Title: MST4 Serine/threonine-protein kinase MST4 in Homo sapiens [B4E0Y9]

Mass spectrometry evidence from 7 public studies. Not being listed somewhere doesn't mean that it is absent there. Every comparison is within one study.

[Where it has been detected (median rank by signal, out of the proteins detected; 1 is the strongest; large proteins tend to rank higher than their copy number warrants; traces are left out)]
- T-ALL cells | no. 800 of 7500 (1 study)
- BT-20 cells | no. 880 of 8100 (1 study)
- kidney tubular epithelial cells | no. 1800 of 9200 (1 study)
- LM2 cells | no. 1700 of 7400 (1 study)
- ARPE-19 cells | no. 4200 of 8300 (1 study)
- iPSC-derived microglia | no. 4100 of 6500 (1 study)
- iPSC-derived astrocytes (Homo sapiens with JC polyomavirus) | no. 4700 of 7600 (1 study)